**2-Hydroxyoctanoic acid**

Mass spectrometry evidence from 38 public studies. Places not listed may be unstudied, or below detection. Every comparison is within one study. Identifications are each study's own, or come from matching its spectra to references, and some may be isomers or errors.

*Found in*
blood plasma (Homo sapiens) [13 studies]
blood serum (Homo sapiens) [4 studies]
blood serum (Mus musculus) [4 studies]
blood plasma (Mus musculus) [4 studies]
feces (microbial community with Homo sapiens) [3 studies]
right ventricle (Rattus norvegicus) [2 studies]
skeletal muscle (Bos taurus) [1 study]
head (Drosophila melanogaster) [1 study]
cultured cells (Fusobacterium nucleatum) [1 study]
blood serum (Homo sapiens with Plasmodium falciparum) [1 study]
urine (Homo sapiens) [1 study]
feces (Homo sapiens) [1 study]
thyroid (Homo sapiens) [1 study]
lung (Mus musculus) [1 study]
blood plasma (Mus musculus with Plasmodium chabaudi) [1 study]
heart (Mus musculus) [1 study]
stomach contents (Mus musculus) [1 study]
proximal small intestine contents (Mus musculus) [1 study]
mid small intestine contents (Mus musculus) [1 study]
distal small intestine contents (Mus musculus) [1 study]
cecal contents (Mus musculus) [1 study]
colon contents (Mus musculus) [1 study]
gastrocnemius muscle (Mus musculus) [1 study]
feces (Mus musculus) [1 study]
hippocampus (Rattus norvegicus) [1 study]
blood plasma (Sorex araneus) [1 study]

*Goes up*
plasma of patients with COVID-19; after COVID-19 vs before COVID-19 diagnosis: 1.6x (n=82)
right ventricular free wall of adult male rats; SC144 vs vehicle, both in monocrotaline rats: 3x (n=10)

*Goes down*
serum of adult male C57BL/6J mice; offspring high-fat diet vs control diet, mothers on control diet: 1.9x (n=7)
urine of adult male Swiss Webster mice; conventional microbiota vs germ-free: 2.7x (n=3)